**PIP2 40:5**

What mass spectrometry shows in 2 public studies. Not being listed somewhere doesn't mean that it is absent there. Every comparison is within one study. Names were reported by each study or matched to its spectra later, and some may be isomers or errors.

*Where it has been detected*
- A549-ACE2 cells (Homo sapiens): 1 study
- cerebral cortex (Mus musculus): 1 study
- embryonic brain hemisphere (Mus musculus): 1 study

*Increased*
- Mboat7 knockout vs heterozygous, at E11.5 [embryonic brain cortex of C57BL/6N mice]: 2.9-fold (n=3)
- Mboat7 knockout vs heterozygous, at E12.5 [embryonic brain cortex of C57BL/6N mice]: 2.6-fold (n=3)
- neural-specific (Sox1-Cre) Mboat7 knockout vs Sox1-Cre heterozygous, at E12.5 [embryonic brain cortex of C57BL/6N mice]: 2.3-fold (n=4)
- Mboat7 knockout vs heterozygous, at E13.5 [embryonic brain cortex of C57BL/6N mice]: 3.1-fold (n=6)
- neural-specific (Sox1-Cre) Mboat7 knockout vs Sox1-Cre heterozygous, at E13.5 [embryonic brain cortex of C57BL/6N mice]: 3.6-fold (n=3)